Title: Peripheral blood serum lipids of cynomolgus macaques with spontaneous type 2 diabetes compared with healthy controls

Aged male cynomolgus macaques that developed type 2 diabetes spontaneously while eating standard chow were compared with chow-fed, non-diabetic animals of similar age. Serum was taken from peripheral blood at sacrifice, after an overnight fast, and profiled by targeted lipidomics in negative ion mode. This mode mainly captures free fatty acids, phospholipids and eicosanoids.

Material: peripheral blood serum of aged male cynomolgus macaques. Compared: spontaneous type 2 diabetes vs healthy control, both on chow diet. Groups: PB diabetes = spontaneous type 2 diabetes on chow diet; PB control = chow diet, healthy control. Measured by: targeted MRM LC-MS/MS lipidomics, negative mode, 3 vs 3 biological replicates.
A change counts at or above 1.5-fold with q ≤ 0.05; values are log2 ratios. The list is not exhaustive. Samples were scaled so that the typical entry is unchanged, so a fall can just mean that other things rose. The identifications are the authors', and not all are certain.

Of 125 compounds tested, 2 were higher and 1 lower in “PB diabetes” than in “PB control”.

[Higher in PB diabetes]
metabolite	log2 fold change	replicates agreeing	q
FA 20:1	+2.6	3/3	0.04
PE 18:1/20:4	+1.5	3/3	0.04

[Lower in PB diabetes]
compound	log2 fold change	replicates agreeing	q
FA 6:0	-1.5	3/3	0.04

Eicosenoic acid (FA 20:1) and a phosphatidylethanolamine carrying arachidonate (PE 18:1/20:4) were higher in the diabetic animals, while hexanoic acid (FA 6:0) was lower. Spontaneous diabetes arises in only a few animals, so part of any difference may reflect individual variation as well as disease.